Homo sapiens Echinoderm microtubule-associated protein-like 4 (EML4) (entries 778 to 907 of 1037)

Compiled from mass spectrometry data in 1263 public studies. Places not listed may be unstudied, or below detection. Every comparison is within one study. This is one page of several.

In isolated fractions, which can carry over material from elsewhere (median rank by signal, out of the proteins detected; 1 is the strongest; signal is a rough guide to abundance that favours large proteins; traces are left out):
- fibroblasts, cytosol (Homo sapiens with Murine respirovirus) — rank 1200 of 5900 (1 study)
- HEK293 cells, soluble fraction — rank 1000 of 4300 (1 study)
- bronchial epithelial cells, mucus — rank 1000 of 4000 (1 study)
- LNCaP cells, extracellular vesicles — rank 1000 of 3800 (1 study)
- kidney organoids, extracellular matrix — rank 1000 of 3500 (1 study)
- iPSC-derived cardiac fibroblast matrix, decellularized extracellular matrix — rank 1300 of 5700 (1 study)
- HBEC34-KT cells, culture medium — rank 1200 of 5000 (1 study)
- rhabdomyosarcoma cells, membranes — rank 1200 of 4500 (1 study)
- ASC52telo cells, extracellular vesicles — rank 1100 of 3700 (1 study)
- kidney organoids, cellular fraction — rank 1200 of 4100 (1 study)
- NGP cells, plasma membrane — rank 1400 of 5500 (1 study)
- engineered vascular tissue, soluble extract — rank 1800 of 8100 (1 study)
- engineered vascular tissue, ECM-enriched extract (guanidine) — rank 1800 of 7800 (1 study)
- SH-SY5Y cells, plasma membrane — rank 1400 of 4600 (1 study)
- metastatic melanoma tissue, extracellular vesicles — rank 1700 of 6000 (1 study)
- HEK293T cells, microsomes — rank 1800 of 6400 (1 study)

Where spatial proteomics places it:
- nucleus (UniProt gives cytoplasm and cytoskeleton) — U2OS cells, THP-1 cells, CFBE41o- cells
- cytosol, including cytoskeleton — HCC827 cells, NCI-H322 cells

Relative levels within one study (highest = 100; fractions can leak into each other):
- soft tissue cancer cell lines 100, large intestine cancer cell lines 82, liver cancer cell lines 79, pleura cancer cell lines 68, down to prostate cancer cell lines 33
- MDA-MB-157 cells 100, BT-20 cells 85, CAL-51 cells 79, HCC38 cells 79, down to T47D cells 49
- hepatocytes 100, Kupffer cells 25, liver sinusoidal endothelial cells 19, hepatic stellate cells 18
- HT-29 cells 100, induced pluripotent stem cells 58, RKO cells 54
- A-498 cells 100, Caki-2 cells 88, ACHN cells 72, ECRF24 cells 39, down to Caki-1 cells 24
- SD-1 cells 100, UT-7 cells 79, SET-2 cells 72, KG-1 cells 66, down to OCI-AML2 cells 16
- G-361 cells 100, RPMI-7951 cells 79, SH-4 cells 68, A375 cells 65, down to SK-MEL-1 cells 42
- TALL-104 cells 100, MOLT-17 cells 48, CCRF-SB cells 47, P12-ICHIKAWA cells 47, down to Jurkat cells 18
- TALL-104 cells 100, CCRF-SB cells 61, P12-ICHIKAWA cells 50, MOLT-17 cells 36, down to NALL-1 cells 9
- COR-L24 cells 100, TT cells 77, SU.86.86 cells 43, KYSE-270 cells 33
- 2102Ep cells 100, embryonic stem cells 87
- Caco-2 cells membranes 100, SK-BR-3 cells membranes 65, PNT2 cells membranes 18
- NUGC cells 100, HFE cells 48, MKN cells 35
- induced pluripotent stem cells 100, iPSC-derived endothelial cells 57, HUVEC 22
- SK-N-AS cells 100, CAL-33 cells 67, HEK293T cells 56, Jurkat cells 18
- stromal vascular fraction 100, white adipose tissue 83, adipocytes 49
- U2OS cells 100, HEK293T cells 78, HCT116 cells 72, RPE1 cells 52
- HepG2 cells 100, Hep3B cells 40, PLC/PRF/5 cells 31, HLE cells 30, down to PH5CH hepatocytes 9
- A431 cells 100, LPS141 cells 79, BLM cells 78, NCI-H2030 cells 65, down to Jurkat cells 27
- AsPC-1 cells 100, PANC-1 cells 73, HPAC cells 58, MIA PaCa-2 cells 46, down to SW1990 cells 30
- HepG2 cells 100, U2OS cells 13, HEK293 cells 12, A549 cells 9, down to LNCaP cells 3
- HepG2 cells 100, Hep3B cells 40, PLC/PRF/5 cells 31, HLE cells 30, down to PH5CH cells 8
- NCI-H23 cells culture medium 100, NCI-H1437 cells culture medium 31, NCI-H1975 cells culture medium 27
- KURAMOCHI cells 100, CaOV3 cells 98, A2780 cells 62, NIH:OVCAR-3 cells 57, down to SK-OV-3 cells 28
- fractions of neural stem cells: cytosol 100, whole 91, nucleus 48
- BT-549 cells 100, MDA-MB-231 cells 70, MCF10A cells 46
- fractions of MDA-MB-231 cells: small extracellular vesicles 100, large extracellular vesicles 62, blebbisomes 46, motile vesicles 37

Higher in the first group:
- PTGES3 CRISPRi knockdown vs control sgRNA — human 22Rv1 prostate cancer cells expressing CRISPRi — 1.8× (n=3)
- dBET6-resistant vs parental — human A1847 ovarian cancer cells — 1.7× (n=4)
- thalidomide-degrader-resistant vs parental — human A1847 ovarian cancer cells — 1.6× (n=4)
- BT-549 triple-negative breast cancer cells vs non-tumorigenic MCF-10A cells — human BT-549 breast cancer cells vs human MCF-10A breast epithelial cells — 2.3× (n=9)
- SARS-CoV-2 infection (24 h) vs mock — human Calu-3 cells — 1.7× (n=3)
- development group (neonates and infants) vs children and adults — brain microvessels isolated from post-mortem human cortex — 2.5× (n=10)
- CSC-enriched spheroids in serum-free 3D culture vs adherent parental cells in serum-containing medium — human HCT116 colorectal cancer cells — 2.4× (n=3)
- MRPS31 knockout vs wild type — human HEK293 cells — 1.8× (n=4)
- day 40 neurons vs undifferentiated iPSCs — human iPSC-derived NGN2-induced glial-free excitatory neurons (igNeurons) differentiated from iPSCs — 1.7× (n=3)
- iPSC 201B7 vs parental dermal fibroblasts — human induced pluripotent stem cells 201B7 vs human dermal fibroblasts HDF1388 in culture — 1.8× (n=3)
- JC polyomavirus infection (day 21) vs mock infection — small extracellular vesicles from the supernatant of human iPSC-derived astrocytes — 1.9× (n=4)
- JC polyomavirus infection (day 28) vs mock infection — small extracellular vesicles from the supernatant of human iPSC-derived astrocytes — 1.8× (n=4)
- day 34 vs day 22 of differentiation — kidney organoids differentiated from human induced pluripotent stem cells — 1.6× (n=3)
- severe alcohol-related hepatitis vs alcohol-related cirrhosis — RIPA-insoluble protein fraction of human liver tissue — 2× (n=11)
- day 15 of differentiation vs day 0, wild type — human LUHMES cells differentiated towards neurons in culture — 2.3× (n=3)
- lung adenocarcinoma vs matched adjacent normal lung — surgically resected lung tissue from lung adenocarcinoma patients — 1.9× (n=22)
- M1 macrophages vs monocytes — monocyte-derived myeloid cells from healthy human blood donors vs monocytes from healthy human blood donors — 2.9× (n=3)
- M2 macrophages vs monocytes — monocyte-derived myeloid cells from healthy human blood donors vs monocytes from healthy human blood donors — 4.3× (n=3)
- MDA-MB-231 triple-negative breast cancer cells vs non-tumorigenic MCF-10A cells — human MDA-MB-231 breast cancer cells vs human MCF-10A breast epithelial cells — 1.6× (n=9)
- radioresistant vs parental (radiosensitive) — human MDA-MB-231 triple-negative breast cancer cells — 1.7× (n=3)
- M1 polarization (LPS + IFN-gamma) vs M2 polarization (IL-4 + IL-13) — in vitro polarized macrophages derived from blood monocytes of healthy donors — 2.3× (n=3)
- CAF-induced MDSC vs immature dendritic cells — monocyte-derived myeloid cells from healthy human blood donors — 1.7× (n=3)
- day 59 duct-like organoids vs day 13 pancreatic progenitors — pancreatic cells differentiated in vitro from human embryonic stem cell line HUES8 — 2.2× (n=3)
- long-term zinc treatment vs untreated — human PC-3 prostate cancer cells — 1.5× (n=3)
- signet ring carcinoma cells vs non-cancerous epithelial cells — laser-microdissected cells from formalin-fixed prostate tissue of a patient with signet ring cell carcinoma — 3.1× (n=3)
- ZNF217 knockout vs wild type — human RC-K8 lymphoma cell clones — 1.4× (n=4)
- 40 nM bis-HTE-dd-cGAMP for 18 h vs untreated — human THP-1 monocytic cells — 2.2× (n=4)
- PMA-differentiated M0 macrophages vs undifferentiated THP-1 monocytes — PMA-differentiated human THP-1 macrophages vs human THP-1 cells — 3.6× (n=3)

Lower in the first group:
- adrenocortical tumour vs normal adrenal tissue — adrenal gland tissue from children — 1.6× (n=32)
- term vs second trimester gestation — extracellular vesicles isolated from human amniotic fluid — 3.5× (n=6)
- HIV-1 and SARS-CoV-2 co-infection vs mock — primary human brain astrocytes cultured from healthy cortical tissue — 1.4× (n=3)
- EBV infection (2 days) vs uninfected — primary B cells isolated from human peripheral blood and cultured — 1.7× (n=3)
- EBV infection (4 days) vs uninfected — primary B cells isolated from human peripheral blood and cultured — 3.1× (n=3)
- EBV infection (7 days) vs uninfected — primary B cells isolated from human peripheral blood and cultured — 3.9× (n=3)
- EBV infection (14 days) vs uninfected — primary B cells isolated from human peripheral blood and cultured — 4.3× (n=3)
- EBV infection (28 days) vs uninfected — primary B cells isolated from human peripheral blood and cultured — 4.3× (n=3)
- adipogenic differentiation (14 days) vs undifferentiated — human bone marrow-derived mesenchymal stromal cells expanded in culture — 2.5× (n=5)
- 96 h after BCR stimulation vs before stimulation — primary chronic lymphocytic leukemia B cells from peripheral blood of patients, cultured ex vivo — 1.6× (n=6)
- cortical organoids (BrainPhys medium) vs undifferentiated iPSCs — 10-week cortical organoids differentiated from human induced pluripotent stem cells vs human induced pluripotent stem cells (UCLiOO017-A-1 line) — 2× (n=3)
- 30 days of differentiation vs undifferentiated stem cells — human neocortex-derived neuroepithelial stem cell cultures — 2.4× (n=3)
- 60 days of differentiation vs undifferentiated stem cells — human neocortex-derived neuroepithelial stem cell cultures — 2.2× (n=3)
- 90 days of differentiation vs undifferentiated stem cells — human neocortex-derived neuroepithelial stem cell cultures — 2.3× (n=3)
- rosiglitazone vs solvent control — adipocytes differentiated in culture from stromal vascular fraction cells of human subcutaneous adipose tissue — 1.5× (n=7)
- 3D bioreactor vs 2D plate culture, supermeres — conditioned medium of human DiFi colorectal cancer cells — 7.3× (n=3)
- MG132 vs DMSO in complete medium — human HEK293T cells — 1.8× (n=4)
- MG132 vs DMSO in cysteine-free medium — human HEK293T cells — 1.6× (n=4)
- LYSET knockout vs wild type — lysosomes purified from human HEK293T cells — 1.6× (n=3)
- day 11 vs day 7 of culture — human hematopoietic stem cells cultured ex vivo — quantified only in Day 7 (n=4)
- 100 µM trigonelline (24 h) vs untreated — human HepG2 cells — 3.8× (n=3)
- narciclasine (24 h) vs DMSO — human HMC3 microglial cells — 1.8× (n=3)
- Torin2 (24 h) vs DMSO — human HMC3 microglial cells — 1.9× (n=3)
- LYN knockout vs wild type — secreted proteins in serum-free conditioned medium of human HS-5 bone marrow stromal cells — quantified only in LYN WT (n=3)
- pro-fibrotic conditions (no bFGF, higher seeding density) vs control (bFGF) — decellularized extracellular matrix deposited by iPSC-derived cardiac fibroblasts — 1.9× (n=3)
- day 60 vs day 5 of maturation, wild type — human iPSC-derived cardiomyocytes — 4.3× (n=3)
- iPSC-derived endothelial cells (day 21) vs undifferentiated iPSCs — human iPSC-derived endothelial cells vs human induced pluripotent stem cells — 1.7× (n=3)
- day 3 of neuronal differentiation vs undifferentiated iPSCs — human KOLF2.1J iPSCs differentiated into neurons in culture — 1.6× (n=5)
- day 7 of neuronal differentiation vs undifferentiated iPSCs — human KOLF2.1J iPSCs differentiated into neurons in culture — 1.6× (n=5)
- day 7 of differentiation vs day 0 iPSCs — human Ff-I01 iPSCs differentiated into hepatocyte-like cells in 2D culture — 1.8× (n=3)
- day 9 of differentiation vs day 0 iPSCs — human Ff-I01 iPSCs differentiated into hepatocyte-like cells in 2D culture — 1.6× (n=3)
- day 17 of differentiation vs day 0 iPSCs — human Ff-I01 iPSCs differentiated into hepatocyte-like cells in 2D culture — 1.6× (n=2)
- chronic BRAF-inhibitor resistant vs parental, both DMSO-treated — human K029A melanoma cells — 1.5× (n=3)
- chromophobe renal cell carcinoma tumour vs adjacent healthy kidney tissue — adjacent non-tumour kidney tissue from patients with chromophobe renal cell carcinoma — 2.4× (n=10)
- differentiation day 4 (96 h) vs proliferating myoblasts (day -1) — immortalized human KM155C25 skeletal muscle satellite cells — 1.4× (n=3)
- ALKAL2 with lorlatinib vs ALKAL2 alone, 24 h — human NB1 neuroblastoma cells — 1.4× (n=2)
- acinar cell carcinoma vs normal — formalin-fixed paraffin-embedded pancreas tissue from people — 2.6× (n=9)
- pancreatoblastoma vs normal — formalin-fixed paraffin-embedded pancreas tissue from people — 2.3× (n=9)
- pancreatic ductal adenocarcinoma vs normal — formalin-fixed paraffin-embedded pancreas tissue from people — 2.8× (n=9)
- 500 nM brequinar (7 days) vs DMSO — human PaTu-8902 pancreatic cancer cells — 1.4× (n=3)
- doxycycline-induced EWSR1-FLI1 knockdown vs untreated — human RD-ES Ewing sarcoma cells with doxycycline-inducible EWSR1-FLI1 shRNA — 1.6× (n=3)
- day 8 vs day 0 of neuronal induction, 3D culture — human ReNcell neural stem cells differentiated into neurons — 1.4× (n=2)
- day 18 vs day 0 of neuronal induction, 3D culture — human ReNcell neural stem cells differentiated into neurons — 1.8× (n=2)
- differentiated vs undifferentiated, wild type — human SH-SY5Y neuroblastoma cells — 1.6× (n=3)
- chronic vs acute stimulation at day 6 — in vitro stimulated primary human T cells — 1.5× (n=3)
- chronic vs acute stimulation at day 8 — in vitro stimulated primary human T cells — 2× (n=3)
- day 60 vs day 40 — intact dorsal forebrain-enriched telencephalic organoids grown from human H9 embryonic stem cells — 1.4× (n=3)
- 32 °C vs 37 °C in non-silencing control cells — human U-2 OS osteosarcoma cells — 1.6× (n=4)

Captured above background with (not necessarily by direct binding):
- BioID2-CRBN pull-down vs control — streptavidin pull-downs of biotinylated proteins from cultured human epithelial cells expressing BioID2 constructs — 3.9× (n=5)
- ADAR1 p150 EAA mutant bait vs GFP control bait, no interferon — tagged-bait pull-downs from human Flp-In T-REx 293 cells — 2.9× (n=3)
- RNA1.2 sense probe vs antisense probe — lncRNA RAP-MS pull-downs from human foreskin fibroblasts lytically infected with HCMV Toledo — quantified only in RNA1.2 sense (n=2)
- RNA4.9 sense probe vs antisense probe — lncRNA RAP-MS pull-downs from human foreskin fibroblasts lytically infected with HCMV Toledo — quantified only in RNA4.9 sense (n=2)
- TurboID-SCAPER pull-down vs untagged cells, both with combretastatin A4 — streptavidin pull-downs of biotinylated proteins from human Flp-In T-REx HEK293 cells — 5.4× (n=2)
- eGFP-FAN1 pull-down vs parental cells without GFP-FAN1 — GFP-Trap pull-downs from nuclear-enriched extracts of human HEK293 Flp-In T-REx cells — 25× (n=4)
- anti-CCT3 IP vs mock IgG IP, cytoplasmic fraction — pull-downs from the cytoplasmic fraction of DSP-crosslinked human HEK293-F cells — quantified only in cytoplasm CCT3 (n=4)
- TwinStrep-AMPK alpha1 pull-down vs vector control pull-down — Strep affinity pull-downs from human HEK293T cells — quantified only in AMPK alpha1 bait (n=3)
- APEX2-SEC12 vs APEX2 alone, in parental cells — human 293T cells expressing APEX2 alone or APEX2-tagged ER exit site components — 2.1× (n=4)